## POZ-, AT hook-, and zinc finger-containing protein 1 (PATZ1) in Homo sapiens [Q9HBE1]

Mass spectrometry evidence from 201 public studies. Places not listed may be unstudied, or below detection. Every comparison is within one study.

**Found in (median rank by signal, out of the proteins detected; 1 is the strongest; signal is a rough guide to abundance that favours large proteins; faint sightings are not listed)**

D283 Med cells	#530 of 9600 (1 study)
HEK293T cells (Homo sapiens with Severe acute respiratory syndrome coronavirus 2)	#1100 of 5200 (1 study)
SK-MEL-28 cells	#1900 of 11000 (1 study)
iPSC-derived cardiomyocytes	#1700 of 8600 (2 studies, 400 to 3100)
Merkel cell carcinoma xenograft tumor (Homo sapiens with Mus musculus)	#2900 of 11000 (1 study)
neural stem cells	#2700 of 8400 (2 studies, 2300 to 3100)
cancer cell lines	#2600 of 7300 (1 study)
NCI-H929 cells	#2800 of 8500 (1 study)
trophectoderm-like cells	#2900 of 8600 (1 study)
breast tumor	#2200 of 4600 (1 study)
iPSC-derived neuronal cells	#2900 of 7600 (1 study)
brain	#2700 of 6300 (1 study)
JJN-3 cells	#3100 of 8400 (1 study)
embryonic stem cells	#2900 of 7200 (5 studies, 2700 to 3700)
prostate cancer cells	#3300 of 9600 (1 study)
pluripotent stem cells	#2600 of 5600 (1 study)
induced pluripotent stem cells	#3200 of 7700 (12 studies, middle half 2500 to 3800)
BE(2)-C cells	#2700 of 5400 (2 studies, 1900 to 3500)
KM12 cells	#3000 of 6700 (1 study)
TIG-3 cells	#3100 of 6700 (1 study)
IMR-32 cells	#2100 of 3200 (1 study)
VCaP cells	#3300 of 7100 (1 study)
HD-MB03 cells	#2600 of 4300 (2 studies, 1700 to 3500)
foreskin fibroblasts	#3800 of 9000 (1 study)
neural progenitor cells	#3400 of 7300 (3 studies, 3000 to 3900)
H1299 cells	#3500 of 7500 (2 studies, 3300 to 3600)
iPSC-derived neural cells	#3700 of 8300 (1 study)
KBM-7 cells	#3600 of 7500 (1 study)
double-positive cells	#3200 of 5800 (1 study)
neurons	#3200 of 5800 (1 study)
iPSC-derived neurons	#3800 of 8200 (2 studies, 2700 to 4900)
LS180 cells	#4400 of 11000 (1 study)
SEM cells	#3900 of 8100 (1 study)
embryoid bodies	#3700 of 7200 (1 study)
MCF-7 cells	#3800 of 7800 (9 studies, middle half 3800 to 3900)
RS4;11 cells	#3300 of 5800 (1 study)
blastocyst	#3300 of 5800 (1 study)
brain organoids (Homo sapiens with Oropouche virus)	#3200 of 5200 (1 study)
exocrine pancreas	#3600 of 6700 (1 study)
cerebral organoids	#3900 of 7500 (3 studies, 3300 to 4400)
pancreatic islets	#3700 of 6900 (1 study)
SH-SY5Y cells	#4100 of 8400 (7 studies, 3300 to 6000)
germinal vesicle oocytes	#3500 of 6000 (1 study)
ME-1 cells	#3400 of 5800 (1 study)
OCI-Ly1 cells	#4000 of 7900 (1 study)
NALM-6 cells	#4100 of 8100 (1 study)
iPSC-derived midbrain progenitor cells	#3700 of 6700 (1 study)
PLB-985 cells	#3500 of 5900 (1 study)
CD34+ hematopoietic stem/progenitor cells	#3900 of 7000 (1 study)
MEL202 R625G-DEG cells	#4100 of 7900 (1 study)
iPSC-derived cardiac cells	#3900 of 6800 (1 study)
A549 cells (Homo sapiens with Influenza A virus)	#4400 of 8800 (2 studies, 3100 to 5700)
CD4+ T cells	#4100 of 7700 (1 study)
stem cell-derived cerebral organoids	#3500 of 5600 (1 study)
SW620 cells	#3900 of 6500 (1 study)
Ramos cells	#4000 of 6800 (1 study)
EOL-1 cells	#3700 of 5900 (1 study)
MOLT-4 cells	#3400 of 5000 (1 study)
Huh7 cells (Homo sapiens with SARS coronavirus)	#3900 of 6500 (1 study)
induced neurons	#4200 of 7600 (3 studies, 3900 to 4600)
MV4-11 cells	#4000 of 6700 (3 studies, 2600 to 5800)
NCI-H660 cells	#4700 of 9500 (1 study)
Huh7 cells (Homo sapiens with Severe acute respiratory syndrome coronavirus 2)	#4300 of 7600 (1 study)
NB4 cells	#3800 of 6000 (1 study)
Jurkat cells	#4200 of 7200 (4 studies, 3800 to 4800)
HL-60 cells	#3700 of 5700 (3 studies, 1700 to 3800)
medulloblastoma	#4300 of 7700 (2 studies, 3100 to 5600)
LNCaP cells	#4400 of 7800 (2 studies, 4000 to 4700)
HepG2 cells	#4500 of 8200 (7 studies, 1800 to 6000)
A2780 cells	#4300 of 7600 (2 studies, 4000 to 4700)
U-937 cells	#3800 of 5800 (1 study)
HAP1 cells	#4200 of 7100 (9 studies, middle half 3500 to 4700)
OCI-AML2 cells	#3900 of 6100 (1 study)
KG-1 cells	#3900 of 6000 (1 study)
RKO cells	#4300 of 7400 (1 study)
SK-N-BE(2) cells	#4200 of 6800 (2 studies, 3400 to 5000)
Flp-In T-REx 293 cells	#4600 of 8300 (1 study)
OVCAR-3 cells	#4300 of 7300 (1 study)
KG-1a cells	#3900 of 6000 (1 study)
mobilized peripheral blood CD34+ cells	#4600 of 8300 (1 study)
HCT-15 cells	#3700 of 5400 (1 study)
MM1 cells	#4000 of 5900 (1 study)
Ishikawa cells	#4300 of 6800 (1 study)
HEK293T cells	#4400 of 7100 (13 studies, middle half 3400 to 5000)
GAMG cells	#4500 of 7400 (1 study)
A375R cells	#3900 of 5600 (1 study)
Kasumi-1 cells	#4000 of 5900 (1 study)
293T cells (Homo sapiens with Severe acute respiratory syndrome coronavirus 2)	#4600 of 7600 (1 study)
293T cells	#4500 of 7600 (1 study)
1321N1 cells	#5500 of 11000 (1 study)
THP-1 cells	#4100 of 6100 (2 studies)
MDA-MB-468 cells	#5500 of 11000 (1 study)
SET-2 cells	#4100 of 5900 (1 study)
HEK293 cells	#4800 of 8100 (15 studies, middle half 3500 to 5200)
telencephalic organoids	#4100 of 5900 (1 study)
HCT116 cells	#5000 of 8500 (6 studies, 3900 to 6200)
BT-474 cells	#4800 of 8000 (2 studies, 3500 to 6200)
MM6 cells	#4100 of 5900 (1 study)
Huh7 cells	#4700 of 7600 (5 studies, 3900 to 5300)
A673 cells	#4300 of 6300 (1 study)
NB1 cells	#5000 of 8300 (2 studies, 4000 to 5900)
HMC3 cells	#4900 of 8100 (2 studies, 4300 to 5600)
A549 cells	#5000 of 8100 (7 studies, 3100 to 6100)
MIA PaCa-2 cells	#5100 of 8600 (1 study)
U-87 MG cells	#4700 of 7400 (1 study)
QBI-293 cells	#4700 of 7000 (1 study)
HT-1080 cells	#5200 of 8200 (1 study)
PSN1 cells	#5400 of 8900 (1 study)
hESC-derived organoids	#4900 of 7200 (1 study)
melanoma cells	#5000 of 7400 (1 study)
A375 cells	#5200 of 8000 (3 studies, 3800 to 6100)
Calu-3 cells	#5100 of 7400 (1 study)
COR-L24 cells	#5500 of 8500 (1 study)
lentoid bodies	#5600 of 8700 (1 study)
MD55A3 cells	#5200 of 7700 (1 study)
Flp-In 293 cells	#5300 of 7700 (1 study)
IMR-90 cells	#5600 of 8500 (1 study)
U2OS cells	#5800 of 9000 (2 studies, 4700 to 6800)
PC-3 cells	#5300 of 7600 (3 studies, 4500 to 6100)
KYSE-270 cells	#5600 of 8300 (1 study)
HaCaT cells	#5600 of 8400 (1 study)
SNU-C5 cells (Homo sapiens with Escherichia coli)	#5900 of 9100 (1 study)
medulloblastoma tumor	#5700 of 8300 (1 study)
HT-29 cells	#6000 of 9100 (3 studies, 5100 to 6100)
DLD-1 cells	#6000 of 9300 (2 studies, 5500 to 6600)
lymphoma cell lines	#6000 of 9100 (1 study)

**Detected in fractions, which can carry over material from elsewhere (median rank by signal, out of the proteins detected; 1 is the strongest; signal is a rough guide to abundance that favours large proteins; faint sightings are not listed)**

HEK293 cells, polysome fractions 9-10	#390 of 2900 (1 study)
HEK293 cells, chromatin	#1100 of 4500 (1 study)
HEK293F cells, nucleus	#1400 of 5100 (1 study)

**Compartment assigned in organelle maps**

high-density nucleosol, including ribosome	HCC827 cells, MCF7 cells, NCI-H322 cells, U251 cells
nucleus	NCI-H1975 cells, NCI-H2009 cells, NCI-H727 cells

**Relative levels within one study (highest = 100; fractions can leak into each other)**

bone cancer cell lines 100, liver cancer cell lines 86, autonomic ganglia cancer cell lines 80, endometrium cancer cell lines 76, down to pleura cancer cell lines 41
LCC2 cells 100, HCC1569 cells 73, MCF7 cells 73, HCC1187 cells 65, down to SK-BR-3 cells 45
embryonic stem cells 100, embryoid bodies 74, foreskin fibroblasts 56
COG-LL-402h cells 100, MOLT-13 cells 74, NALM-16 cells 74, ALL-SIL cells 73, down to TALL-104 cells 21
induced pluripotent stem cells 100, iPSC-derived endothelial cells 8, HUVEC 3
HEK293T cells 100, HCT116 cells 65, U2OS cells 55, RPE1 cells 36

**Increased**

22Rv1 prostate cancer cells vs benign RWPE-1 cells, both in MEM, in human 22Rv1 prostate cancer cells vs human RWPE-1 benign prostate epithelial cells: quantified only in 22Rv1 (n=3)
CB039 (24 h) vs DMSO, in human HCT-116 colon cancer cells: 1.7× (n=4)
day 4 of differentiation vs day 0 iPSCs, in human Ff-I01 iPSCs differentiated into hepatocyte-like cells in 2D culture: 1.6× (n=2)
day 7 of differentiation vs day 0 iPSCs, in human Ff-I01 iPSCs differentiated into hepatocyte-like cells in 2D culture: 1.6× (n=3)
day 9 of differentiation vs day 0 iPSCs, in human Ff-I01 iPSCs differentiated into hepatocyte-like cells in 2D culture: 1.4× (n=3)
activation for 6 h vs unstimulated, in human Jurkat T cells: 1.5× (n=3)
LNCaP prostate cancer cells vs benign RWPE-1 cells, both in MEM, in human LNCaP prostate cancer cells vs human RWPE-1 benign prostate epithelial cells: quantified only in LNCaP (n=3)
large cell neuroendocrine carcinoma vs adenocarcinoma, in early-stage non-small cell lung cancer tumours: 1.7× (n=10)

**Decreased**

riboflavin-deficient vs 1 µM riboflavin medium, 144 h, in human A375 melanoma cells: 1.5× (n=5)
20 µM E2 vs untreated, in human BT474 breast cancer cells: 1.6× (n=4)
differentiated cells vs stem cells, in differentiated epithelial cells of human colon organoids grown in vitro vs stem cells of human colon organoids grown in vitro: 2× (n=3)
cortical organoids (IDMA medium) vs undifferentiated iPSCs, in 10-week cortical organoids differentiated from human induced pluripotent stem cells vs human induced pluripotent stem cells (UCLiOO017-A-1 line): 6.4× (n=3)
covalent PIN1 inhibitor CL41 vs DMSO, in cultured human cells: 2.4× (n=2)
covalent PIN1 inhibitor CL71 vs DMSO, in cultured human cells: 2.2× (n=2)
embryoid body differentiation vs undifferentiated stem cells, in embryoid bodies differentiated from human HS980 embryonic stem cells vs human HS980 embryonic stem cells: 1.4× (n=3)
BRG1 knockout after 8 months vs early time point, in human HCT116 colorectal cancer cells: 1.6× (n=2)
auxin-induced UPF1 depletion (24 h) vs DMSO, in human HCT116 cells with auxin-inducible degron-tagged UPF1: 1.9× (n=4)
BI03058451 (1 µM, 24 h) vs DMSO, in human HEK293 cells: 1.5× (n=3)
chronic heat stress 39 °C for 4 days vs 37 °C, Hsp90β knockout, in human HEK293T cells: 1.6× (n=3)
narciclasine (24 h) vs DMSO, in human HMC3 microglial cells: 1.6× (n=3)
Torin2 (24 h) vs DMSO, in human HMC3 microglial cells: 1.8× (n=3)
elesclomol with CuCl2 vs vehicle (DMSO), in human HT-1080 fibrosarcoma cells: 1.3× (n=3)
PHD2 and GSTP1 double knockout vs control, in human HT29 colorectal cancer cells: 1.7× (n=3)
replicative senescent vs proliferative, in NP-40-insoluble fraction of human IMR90 lung fibroblasts: 2.1× (n=4)
replicative senescent vs proliferative, both ATP-supplemented, in NP-40-insoluble fraction of human IMR90 lung fibroblasts: 2× (n=4)
replicative senescent vs proliferative, in total lysate of human IMR90 lung fibroblasts: 3.3× (n=4)
Inflachromene (5 days) vs untreated, in proliferative early-passage human IMR90 lung fibroblasts: quantified only in untreated (n=3)
replicative senescence vs proliferative cells, in human IMR90 lung fibroblasts: 1.9× (n=4)
induced hepatocytes vs iPSCs, both control, in induced hepatocytes differentiated from human iPSCs in culture vs human induced pluripotent stem cells: 3.9× (n=5)
Ngn2-induced neurons (18 days) vs hiPSCs, in human hiPSC-derived Ngn2-induced neurons vs human hiPSCs: 3.9× (n=2)
day 1 vs day 0 of neuronal differentiation, in H9 human embryonic stem cells differentiating into induced neurons by NGN2 induction: 1.6× (n=2)
day 2 vs day 0 of neuronal differentiation, in H9 human embryonic stem cells differentiating into induced neurons by NGN2 induction: 1.8× (n=2)
day 4 vs day 0 of neuronal differentiation, in H9 human embryonic stem cells differentiating into induced neurons by NGN2 induction: 1.4× (n=2)
day 10 vs day 0 of neuronal differentiation, in H9 human embryonic stem cells differentiating into induced neurons by NGN2 induction: 1.4× (n=2)
day 12 vs day 0 of neuronal differentiation, in H9 human embryonic stem cells differentiating into induced neurons by NGN2 induction: 1.4× (n=2)
day 7 of neuronal induction vs undifferentiated iPSCs, in human iPSC-derived cells carrying doxycycline-inducible NGN2, cultured feeder-free: 1.9× (n=3)
day 14 of neuronal induction vs undifferentiated iPSCs, in human iPSC-derived cells carrying doxycycline-inducible NGN2, cultured feeder-free: 1.7× (n=3)
iPSC-derived endothelial cells (day 21) vs undifferentiated iPSCs, in human iPSC-derived endothelial cells vs human induced pluripotent stem cells: 12× (n=3)
day 17 of differentiation vs day 0, in human induced pluripotent stem cells differentiated into keratinocytes in culture: 3.3× (n=5)
day 10 of neuronal differentiation vs undifferentiated iPSCs, in human KOLF2.1J iPSCs differentiated into neurons in culture: 2.1× (n=5)
day 14 of neuronal differentiation vs undifferentiated iPSCs, in human KOLF2.1J iPSCs differentiated into neurons in culture: 2.5× (n=5)
day 21 of neuronal differentiation vs undifferentiated iPSCs, in human KOLF2.1J iPSCs differentiated into neurons in culture: 2.9× (n=5)
day 28 of neuronal differentiation vs undifferentiated iPSCs, in human KOLF2.1J iPSCs differentiated into neurons in culture: 4.1× (n=5)
day 13 of differentiation vs day 0 iPSCs, in human Ff-I01 iPSCs differentiated into hepatocyte-like cells in 2D culture: 1.3× (n=3)
day 17 of differentiation vs day 0 iPSCs, in human Ff-I01 iPSCs differentiated into hepatocyte-like cells in 2D culture: 2.1× (n=2)
day 21 of differentiation vs day 0 iPSCs, in human Ff-I01 iPSCs differentiated into hepatocyte-like cells in 2D culture: 2.3× (n=3)
10 nM R1881 vs ethanol vehicle, in human LNCaP cells grown in charcoal-stripped serum medium: 2.3× (n=3)
compound T (48 h) vs DMSO, in human LNCaP cells: 2.8× (n=3)
STARD7 shRNA knockdown vs control shRNA, in human MCF7 breast cancer cells: 3× (n=3)
compound T (48 h) vs DMSO, in human NCI-H660 cells: 1.6× (n=3)
RMC-7977 (168 h) vs DMSO, in human PANC-1 pancreatic cancer cells: 1.6× (n=3)
500 nM brequinar (7 days) vs DMSO, in human PaTu-8902 pancreatic cancer cells: 1.3× (n=3)
5 uM brequinar (7 days) vs DMSO, in human PaTu-8902 pancreatic cancer cells: 1.6× (n=3)
5 uM brequinar (24 h) vs DMSO, in human PaTu-8988T pancreatic cancer cells: 1.4× (n=3)
compound T (48 h) vs DMSO, in human PC3 cells: 2.6× (n=3)
ZNF217 knockout vs wild type, in human RC-K8 lymphoma cell clones: 1.6× (n=4)
day 8 vs day 0 of neuronal induction, 2D culture, in human ReNcell neural stem cells differentiated into neurons: 1.4× (n=2)
day 18 vs day 0 of neuronal induction, 2D culture, in human ReNcell neural stem cells differentiated into neurons: 2.1× (n=2)
day 8 vs day 0 of neuronal induction, 3D culture, in human ReNcell neural stem cells differentiated into neurons: 1.4× (n=2)
day 18 vs day 0 of neuronal induction, 3D culture, in human ReNcell neural stem cells differentiated into neurons: 1.6× (n=2)
differentiation for 10 days vs undifferentiated, wild type, in human SH-SY5Y neuroblastoma cells: 2.1× (n=3)
hypoxia vs normoxia, both at pH 6.4, in human SW1222 colorectal cancer cells: 1.5× (n=3)
acidic pH 6.4 vs pH 7.4, both in hypoxia, in human SW1222 colorectal cancer cells: 1.9× (n=3)
2% DMSO vs N2B27 medium without DMSO, in human naive pluripotent stem cells differentiated in 2D culture toward trophectoderm: 1.7×
1 nM R1881 for 28 h vs DMSO, in human VCaP prostate cancer cells after 2 days in hormone-deprived medium: 1.9× (n=3)
reconditioning with whole blood vs decellularized, in tissue-engineered human veins: 1.4× (n=15)

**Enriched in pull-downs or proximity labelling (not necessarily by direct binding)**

FLAG-SCRIB pull-down vs control pull-down, in anti-FLAG pull-downs from human HEK293T cells: 37× (n=9)
N-terminal BirA-PAX3-FOXO1 proximity labelling vs BirA alone, in streptavidin pull-downs of biotinylated proteins from human HEK293T cells: quantified only in N-BirA PAX3-FOXO1 (n=4)
C-terminal BirA-PAX3-FOXO1 proximity labelling vs BirA alone, in streptavidin pull-downs of biotinylated proteins from human HEK293T cells: quantified only in C-BirA PAX3-FOXO1 (n=4)
NUDT5-3xFlag pull-down vs untagged control pull-down, in anti-FLAG pull-downs from human HEK293T cells: 7.1× (n=3, technical repeats)
NUDT5 Y74F-3xFlag pull-down vs untagged control pull-down, in anti-FLAG pull-downs from human HEK293T cells: 3.7× (n=3, technical repeats)
MBD3-3xFLAG pull-down vs untagged control pull-down, in anti-FLAG pull-downs from nuclear extract of human induced pluripotent stem cells: quantified only in MBD3-FLAG (n=3)
anti-PCGF6 pull-down vs rabbit IgG, DMSO-treated cells, in RIME pull-downs from human OCI-Ly7 lymphoma cells: quantified only in PCGF6 DMSO (n=4)

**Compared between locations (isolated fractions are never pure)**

nucleus vs cytosol, resting cells, in Homo sapiens CD4+ T cells: 3.4× higher (n=3)
foreskin fibroblasts vs H9 embryonic stem cells, in Homo sapiens: 1.5× lower (n=3)
foreskin fibroblasts vs HS980 embryonic stem cells, in Homo sapiens: 1.8× lower (n=3)
microsomes vs cell lysate, in human HEK293T cells expressing cleavable epitope-tagged REEP5: 1.4× higher (n=3)
HUVECs vs iPSCs, in Homo sapiens: 38× lower (n=3)
nucleus vs whole cell input, in human neural stem cells: 1.7× higher (n=4)
nucleus vs cytosol, in human neural stem cells: 1.8× higher (n=4)

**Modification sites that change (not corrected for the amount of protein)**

K467 acetylation (Q9HBE1): MS-275 (3 µM, 24 h) vs untreated, in human HAP1 cells: 1.5× lower (n=3)
K475 acetylation (Q9HBE1): MS-275 (3 µM, 24 h) vs untreated, in human HAP1 cells: 1.4× lower (n=3)
S243 phosphorylation (Q9HBE1): 10% serum (10 min) vs untreated, in human cardiac myocytes (HCM) in culture: 1.6× higher (n=4)
S243 phosphorylation (Q9HBE1): 10% serum (10 min) vs untreated, in human DLD-1 cells: 2.9× higher (n=4)
S243 phosphorylation (Q9HBE1): 10% serum (10 min) vs untreated, in human HaCaT cells: 2.1× higher (n=4)
S243 phosphorylation (Q9HBE1): 10% serum (10 min) vs untreated, in human ML-1 cells: 2.5× higher (n=4)
S282 phosphorylation (Q9HBE1): 30 min anti-IgM stimulation vs unstimulated, both with DMSO solvent, in human BL-2 Burkitt lymphoma cells: 1.8× lower (n=2)
S378 phosphorylation (Q9HBE1): 4 days vs 0 min of differentiation, in human pluripotent stem cells differentiating into cerebral organoids: 1.4× lower (n=4)
S378 phosphorylation (Q9HBE1): 8 days vs 0 min of differentiation, in human pluripotent stem cells differentiating into cerebral organoids: 1.6× lower (n=4)
S459 phosphorylation (Q9HBE1): 30 min anti-IgM stimulation vs unstimulated, both with DMSO solvent, in human BL-2 Burkitt lymphoma cells: 2.5× higher (n=2)